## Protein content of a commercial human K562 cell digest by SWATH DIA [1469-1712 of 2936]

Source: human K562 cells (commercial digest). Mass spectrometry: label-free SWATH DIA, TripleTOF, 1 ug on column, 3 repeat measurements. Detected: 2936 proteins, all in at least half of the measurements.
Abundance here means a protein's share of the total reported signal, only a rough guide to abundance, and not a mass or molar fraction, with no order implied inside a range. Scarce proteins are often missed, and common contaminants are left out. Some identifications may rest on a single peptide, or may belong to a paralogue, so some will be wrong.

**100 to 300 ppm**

| symbol | accession | protein name |
| --- | --- | --- |
| ACO1 | P21399 | Cytoplasmic aconitate hydratase |
| ARL15 | Q9NXU5 | ADP-ribosylation factor-like protein 15 |
| ATOX1 | O00244 | Copper transport protein ATOX1 |
| ATXN7L3B | Q96GX2 | Ataxin-7-like protein 3B |
| C3 | P01024 | Complement C3 |
| CHD4 | Q14839 | Chromodomain-helicase-DNA-binding protein 4 |
| CLPX | O76031 | ATP-dependent clpX-like chaperone, mitochondrial |
| CSNK2A2 | P19784 | Casein kinase II subunit alpha' |
| CWC22 | Q9HCG8 | Pre-mRNA-splicing factor CWC22 homolog |
| ELP1 | O95163 | Elongator complex protein 1 |
| FIS1 | Q9Y3D6 | Mitochondrial fission 1 protein |
| GATAD2B | Q8WXI9 | Transcriptional repressor p66-beta |
| GRSF1 | Q12849 | G-rich sequence factor 1 |
| HDDC2 | Q7Z4H3 | 5'-deoxynucleotidase HDDC2 |
| HIBCH | Q6NVY1 | 3-hydroxyisobutyryl-CoA hydrolase, mitochondrial |
| IFT25 | Q9Y547 | Intraflagellar transport protein 25 homolog |
| INTS13 | Q9NVM9 | Integrator complex subunit 13 |
| LRWD1 | Q9UFC0 | Leucine-rich repeat and WD repeat-containing protein 1 |
| LSM6 | P62312 | U6 snRNA-associated Sm-like protein LSm6 |
| LYRM7 | Q5U5X0 | Complex III assembly factor LYRM7 |
| METAP1 | P53582 | Methionine aminopeptidase 1 |
| MRPL14 | Q6P1L8 | Large ribosomal subunit protein uL14m |
| MRPL15 | Q9P015 | Large ribosomal subunit protein uL15m |
| MRPL50 | Q8N5N7 | Large ribosomal subunit protein mL50 |
| NDUFS6 | O75380 | NADH dehydrogenase [ubiquinone] iron-sulfur protein 6, mitochondrial |
| NTMT1 | Q9BV86 | N-terminal Xaa-Pro-Lys N-methyltransferase 1 |
| ORC4 | O43929 | Origin recognition complex subunit 4 |
| PABPN1 | Q86U42 | Polyadenylate-binding protein 2 |
| PDCL3 | Q9H2J4 | Phosducin-like protein 3 |
| PEF1 | Q9UBV8 | Peflin |
| PIH1D1 | Q9NWS0 | PIH1 domain-containing protein 1 |
| POLR2A | P24928 | DNA-directed RNA polymerase II subunit RPB1 |
| PPWD1 | Q96BP3 | Peptidylprolyl isomerase domain and WD repeat-containing protein 1 |
| PRPF38A | Q8NAV1 | Pre-mRNA-splicing factor 38A |
| PSME2 | Q9UL46 | Proteasome activator complex subunit 2 |
| RAB5C | P51148 | Ras-related protein Rab-5C |
| RAB6A | P20340 | Ras-related protein Rab-6A |
| RBM42 | Q9BTD8 | RNA-binding protein 42 |
| RCOR1 | Q9UKL0 | REST corepressor 1 |
| RPL28 | P46779 | Large ribosomal subunit protein eL28 |
| SCFD2 | Q8WU76 | Sec1 family domain-containing protein 2 |
| SLC1A5 | Q15758 | Neutral amino acid transporter B(0) |
| SNX9 | Q9Y5X1 | Sorting nexin-9 |
| SSU72 | Q9NP77 | RNA polymerase II subunit A C-terminal domain phosphatase SSU72 |
| TBL1XR1 | Q9BZK7 | F-box-like/WD repeat-containing protein TBL1XR1 |
| THOC6 | Q86W42 | THO complex subunit 6 |
| TIAL1 | Q01085 | Nucleolysin TIAR |
| TRIM33 | Q9UPN9 | E3 ubiquitin-protein ligase TRIM33 |
| TRMT1 | Q9NXH9 | tRNA (guanine(26)-N(2))-dimethyltransferase |
| TSFM | P43897 | Elongation factor Ts, mitochondrial |
| TXLNG | Q9NUQ3 | Gamma-taxilin |
| TXNL4A | P83876 | Thioredoxin-like protein 4A |
| UBE2G2 | P60604 | Ubiquitin-conjugating enzyme E2 G2 |
| VPS26A | O75436 | Vacuolar protein sorting-associated protein 26A |
| VPS29 | Q9UBQ0 | Vacuolar protein sorting-associated protein 29 |
| ZC3HC1 | Q86WB0 | Zinc finger C3HC-type protein 1 |

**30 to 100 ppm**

| gene name | protein id | protein |
| --- | --- | --- |
| ACOT9 | Q9Y305 | Acyl-coenzyme A thioesterase 9, mitochondrial |
| ADD1 | P35611 | Alpha-adducin |
| ADISSP | Q9GZN8 | Adipose-secreted signaling protein |
| AHCYL1 | O43865 | S-adenosylhomocysteine hydrolase-like protein 1 |
| AK6 | Q9Y3D8 | Adenylate kinase isoenzyme 6 |
| ALDH1A1 | P00352 | Aldehyde dehydrogenase 1A1 |
| ANAPC1 | Q9H1A4 | Anaphase-promoting complex subunit 1 |
| AP1G1 | O43747 | AP-1 complex subunit gamma-1 |
| AP2M1 | Q96CW1 | AP-2 complex subunit mu |
| ARHGEF2 | Q92974 | Rho guanine nucleotide exchange factor 2 |
| ARID1A | O14497 | AT-rich interactive domain-containing protein 1A |
| ARPC5L | Q9BPX5 | Actin-related protein 2/3 complex subunit 5-like protein |
| ASF1A | Q9Y294 | Histone chaperone ASF1A |
| ASH2L | Q9UBL3 | Set1/Ash2 histone methyltransferase complex subunit ASH2 |
| ATP5F1D | P30049 | ATP synthase F(1) complex subunit delta, mitochondrial |
| ATP5IF1 | Q9UII2 | ATPase inhibitor, mitochondrial |
| ATXN10 | Q9UBB4 | Ataxin-10 |
| BAX | Q07812 | Apoptosis regulator BAX |
| BRD4 | O60885 | Bromodomain-containing protein 4 |
| BROX | Q5VW32 | BRO1 domain-containing protein BROX |
| BTK | Q06187 | Tyrosine-protein kinase BTK |
| CDK5 | Q00535 | Cyclin-dependent kinase 5 |
| CNOT9 | Q92600 | CCR4-NOT transcription complex subunit 9 |
| COPS6 | Q7L5N1 | COP9 signalosome complex subunit 6 |
| CPNE1 | Q99829 | Copine-1 |
| CPSF1 | Q10570 | Cleavage and polyadenylation specificity factor subunit 1 |
| CPSF4 | O95639 | Cleavage and polyadenylation specificity factor subunit 4 |
| CUL4B | Q13620 | Cullin-4B |
| CUL5 | Q93034 | Cullin-5 |
| DCAF16 | Q9NXF7 | DDB1- and CUL4-associated factor 16 |
| DCAF7 | P61962 | DDB1- and CUL4-associated factor 7 |
| DDT | P30046 | D-dopachrome decarboxylase |
| DNAJB11 | Q9UBS4 | DnaJ homolog subfamily B member 11 |
| DNPEP | Q9ULA0 | Aspartyl aminopeptidase |
| ECI2 | O75521 | Enoyl-CoA delta isomerase 2 |
| EEF1A2 | Q05639 | Elongation factor 1-alpha 2 |
| EHMT2 | Q96KQ7 | Histone-lysine N-methyltransferase EHMT2 |
| EIF1AD | Q8N9N8 | Probable RNA-binding protein EIF1AD |
| EIF2AK2 | P19525 | Interferon-induced, double-stranded RNA-activated protein kinase |
| EIF2B1 | Q14232 | Translation initiation factor eIF2B subunit alpha |
| EIF2B5 | Q13144 | Translation initiation factor eIF2B subunit epsilon |
| EXOC4 | Q96A65 | Exocyst complex component 4 |
| EXOSC4 | Q9NPD3 | Exosome complex component RRP41 |
| FAM136A | Q96C01 | Protein FAM136A |
| FAM50A | Q14320 | Protein FAM50A |
| FAM98B | Q52LJ0 | Protein FAM98B |
| FRG1 | Q14331 | Protein FRG1 |
| GALK1 | P51570 | Galactokinase |
| GCLM | P48507 | Glutamate--cysteine ligase regulatory subunit |
| GCSH | P23434 | Glycine cleavage system H protein, mitochondrial |
| GGPS1 | O95749 | Geranylgeranyl pyrophosphate synthase |
| GHITM | Q9H3K2 | Growth hormone-inducible transmembrane protein |
| GID8 | Q9NWU2 | Glucose-induced degradation protein 8 homolog |
| GLRX5 | Q86SX6 | Glutaredoxin-related protein 5, mitochondrial |
| GNL1 | P36915 | Guanine nucleotide-binding protein-like 1 |
| GNL2 | Q13823 | Nucleolar GTP-binding protein 2 |
| GPATCH4 | Q5T3I0 | G patch domain-containing protein 4 |
| GPATCH8 | Q9UKJ3 | G patch domain-containing protein 8 |
| GPS1 | Q13098 | COP9 signalosome complex subunit 1 |
| HBQ1 | P09105 | Hemoglobin subunit theta-1 |
| HGS | O14964 | Hepatocyte growth factor-regulated tyrosine kinase substrate |
| HIC2 | Q96JB3 | Hypermethylated in cancer 2 protein |
| HMGB1 | P09429 | High mobility group protein B1 |
| HSDL2 | Q6YN16 | Hydroxysteroid dehydrogenase-like protein 2 |
| IREB2 | P48200 | Iron-responsive element-binding protein 2 |
| JPT1 | Q9UK76 | Jupiter microtubule associated homolog 1 |
| KIAA1143 | Q96AT1 | Uncharacterized protein KIAA1143 |
| KYAT3 | Q6YP21 | Kynurenine--oxoglutarate transaminase 3 |
| LARP4 | Q71RC2 | La-related protein 4 |
| LBR | Q14739 | Delta(14)-sterol reductase LBR |
| LIG3 | P49916 | DNA ligase 3 |
| LRRFIP1 | Q32MZ4 | Leucine-rich repeat flightless-interacting protein 1 |
| LSM14A | Q8ND56 | Protein LSM14 homolog A |
| LSM4 | Q9Y4Z0 | U6 snRNA-associated Sm-like protein LSm4 |
| LUZP1 | Q86V48 | Leucine zipper protein 1 |
| MAD2L1 | Q13257 | Mitotic spindle assembly checkpoint protein MAD2A |
| MANF | P55145 | Mesencephalic astrocyte-derived neurotrophic factor |
| MAP2K2 | P36507 | Dual specificity mitogen-activated protein kinase kinase 2 |
| MDC1 | Q14676 | Mediator of DNA damage checkpoint protein 1 |
| METTL5 | Q9NRN9 | rRNA N(6)-adenosine-methyltransferase METTL5 |
| MKRN2 | Q9H000 | E3 ubiquitin-protein ligase makorin-2 |
| MORC3 | Q14149 | MORC family CW-type zinc finger protein 3 |
| MOV10 | Q9HCE1 | Helicase MOV-10 |
| MRPL18 | Q9H0U6 | Large ribosomal subunit protein uL18m |
| MRPL38 | Q96DV4 | Large ribosomal subunit protein mL38 |
| MRPS34 | P82930 | Small ribosomal subunit protein mS34 |
| NAMPT | P43490 | Nicotinamide phosphoribosyltransferase |
| NCBP2 | P52298 | Nuclear cap-binding protein subunit 2 |
| NDC80 | O14777 | Kinetochore protein NDC80 homolog |
| NDUFA6 | P56556 | NADH dehydrogenase [ubiquinone] 1 alpha subcomplex subunit 6 |
| NDUFB10 | O96000 | NADH dehydrogenase [ubiquinone] 1 beta subcomplex subunit 10 |
| NDUFB4 | O95168 | NADH dehydrogenase [ubiquinone] 1 beta subcomplex subunit 4 |
| NHERF1 | O14745 | Na(+)/H(+) exchange regulatory cofactor NHE-RF1 |
| NIBAN2 | Q96TA1 | Protein Niban 2 |
| NOP14 | P78316 | Nucleolar protein 14 |
| NOP53 | Q9NZM5 | Ribosome biogenesis protein NOP53 |
| NPLOC4 | Q8TAT6 | Nuclear protein localization protein 4 homolog |
| NPM3 | O75607 | Nucleoplasmin-3 |
| NQO2 | P16083 | Ribosyldihydronicotinamide dehydrogenase [quinone] |
| NSA2 | O95478 | Ribosome biogenesis protein NSA2 homolog |
| NUCKS1 | Q9H1E3 | Nuclear ubiquitous casein and cyclin-dependent kinase substrate 1 |
| NUDT4 | Q9NZJ9 | Diphosphoinositol polyphosphate phosphohydrolase 2 |
| NUFIP2 | Q7Z417 | FMR1-interacting protein NUFIP2 |
| NUP133 | Q8WUM0 | Nuclear pore complex protein Nup133 |
| NUTF2 | P61970 | Nuclear transport factor 2 |
| OGA | O60502 | Protein O-GlcNAcase |
| OGDH | Q02218 | 2-oxoglutarate dehydrogenase complex component E1 |
| OSGEP | Q9NPF4 | tRNA N6-adenosine threonylcarbamoyltransferase |
| PAK1IP1 | Q9NWT1 | p21-activated protein kinase-interacting protein 1 |
| PDCD11 | Q14690 | Protein RRP5 homolog |
| PDCD2L | Q9BRP1 | Programmed cell death protein 2-like |
| PEA15 | Q15121 | Astrocytic phosphoprotein PEA-15 |
| PFDN4 | Q9NQP4 | Prefoldin subunit 4 |
| PICALM | Q13492 | Phosphatidylinositol-binding clathrin assembly protein |
| PIP4K2C | Q8TBX8 | Phosphatidylinositol 5-phosphate 4-kinase type-2 gamma |
| PITPNB | P48739 | Phosphatidylinositol transfer protein beta isoform |
| PITRM1 | Q5JRX3 | Presequence protease, mitochondrial |
| PMM2 | O15305 | Phosphomannomutase 2 |
| POLDIP2 | Q9Y2S7 | Polymerase delta-interacting protein 2 |
| POLR1F | Q3B726 | DNA-directed RNA polymerase I subunit RPA43 |
| PPIG | Q13427 | Peptidyl-prolyl cis-trans isomerase G |
| PPP1CA | P62136 | Serine/threonine-protein phosphatase PP1-alpha catalytic subunit |
| PRPSAP2 | O60256 | Phosphoribosyl pyrophosphate synthase-associated protein 2 |
| PRRC1 | Q96M27 | Protein PRRC1 |
| PRRC2A | P48634 | Protein PRRC2A |
| PSMG2 | Q969U7 | Proteasome assembly chaperone 2 |
| PTCD3 | Q96EY7 | Small ribosomal subunit protein mS39 |
| PTRHD1 | Q6GMV3 | Putative peptidyl-tRNA hydrolase PTRHD1 |
| PURA | Q00577 | Transcriptional activator protein Pur-alpha |
| QPRT | Q15274 | Nicotinate-nucleotide pyrophosphorylase [carboxylating] |
| RABL6 | Q3YEC7 | Rab-like protein 6 |
| RMND5A | Q9H871 | E3 ubiquitin-protein transferase RMND5A |
| RNASEH2A | O75792 | Ribonuclease H2 subunit A |
| RNF126 | Q9BV68 | E3 ubiquitin-protein ligase RNF126 |
| RPE | Q96AT9 | Ribulose-phosphate 3-epimerase |
| RPL15 | P61313 | Large ribosomal subunit protein eL15 |
| RPL19 | P84098 | Large ribosomal subunit protein eL19 |
| RPL21 | P46778 | Large ribosomal subunit protein eL21 |
| RPS15A | P62244 | Small ribosomal subunit protein uS8 |
| RPS17 | P08708 | Small ribosomal subunit protein eS17 |
| RPS27L | Q71UM5 | Ribosomal protein eS27-like |
| RRS1 | Q15050 | Ribosome biogenesis regulatory protein homolog |
| RTF1 | Q92541 | RNA polymerase-associated protein RTF1 homolog |
| RWDD4 | Q6NW29 | RWD domain-containing protein 4 |
| SAFB | Q15424 | Scaffold attachment factor B1 |
| SAP30BP | Q9UHR5 | SAP30-binding protein |
| SAR1B | Q9Y6B6 | Small COPII coat GTPase SAR1B |
| SARS2 | Q9NP81 | Serine--tRNA ligase, mitochondrial |
| SCAF8 | Q9UPN6 | SR-related and CTD-associated factor 8 |
| SEC16A | O15027 | Protein transport protein Sec16A |
| SF3B4 | Q15427 | Splicing factor 3B subunit 4 |
| SHC1 | P29353 | SHC-transforming protein 1 |
| SLC25A10 | Q9UBX3 | Mitochondrial dicarboxylate carrier |
| SLC25A24 | Q6NUK1 | Mitochondrial adenyl nucleotide antiporter SLC25A24 |
| SLIRP | Q9GZT3 | SRA stem-loop-interacting RNA-binding protein, mitochondrial |
| SMARCA4 | P51532 | SWI/SNF-related matrix-associated actin-dependent regulator of chromatin subfamily A member 4 |
| SMARCAD1 | Q9H4L7 | SWI/SNF-related matrix-associated actin-dependent regulator of chromatin subfamily A containing DEAD/H box 1 |
| SMN1 | Q16637 | Survival motor neuron protein |
| SNIP1 | Q8TAD8 | Smad nuclear-interacting protein 1 |
| SNX5 | Q9Y5X3 | Sorting nexin-5 |
| SORT1 | Q99523 | Sortilin |
| SRSF10 | O75494 | Serine/arginine-rich splicing factor 10 |
| SRSF11 | Q05519 | Serine/arginine-rich splicing factor 11 |
| SSR4 | P51571 | Translocon-associated protein subunit delta |
| STXBP5 | Q5T5C0 | Syntaxin-binding protein 5 |
| SUZ12 | Q15022 | Polycomb protein SUZ12 |
| TIMM44 | O43615 | Mitochondrial import inner membrane translocase subunit TIM44 |
| TOP1 | P11387 | DNA topoisomerase 1 |
| TOP3B | O95985 | DNA topoisomerase 3-beta-1 |
| TP53BP1 | Q12888 | TP53-binding protein 1 |
| TRIM24 | O15164 | Transcription intermediary factor 1-alpha |
| TRIP4 | Q15650 | Activating signal cointegrator 1 |
| TRMT2A | Q8IZ69 | tRNA (uracil-5-)-methyltransferase homolog A |
| TTC4 | O95801 | Tetratricopeptide repeat protein 4 |
| TUBB3 | Q13509 | Tubulin beta-3 chain |
| TXN2 | Q99757 | Thioredoxin, mitochondrial |
| UBQLN4 | Q9NRR5 | Ubiquilin-4 |
| UCK2 | Q9BZX2 | Uridine-cytidine kinase 2 |
| UQCRQ | O14949 | Cytochrome b-c1 complex subunit 8 |
| VPS25 | Q9BRG1 | Vacuolar protein-sorting-associated protein 25 |
| WDR55 | Q9H6Y2 | WD repeat-containing protein 55 |
| WDR75 | Q8IWA0 | WD repeat-containing protein 75 |
| WRNIP1 | Q96S55 | ATPase WRNIP1 |
| XRCC1 | P18887 | DNA repair protein XRCC1 |
| XRN2 | Q9H0D6 | 5'-3' exoribonuclease 2 |
| ZFR | Q96KR1 | Zinc finger RNA-binding protein |
| ZNF622 | Q969S3 | Cytoplasmic 60S subunit biogenesis factor ZNF622 |
| ZNF706 | Q9Y5V0 | Zinc finger protein 706 |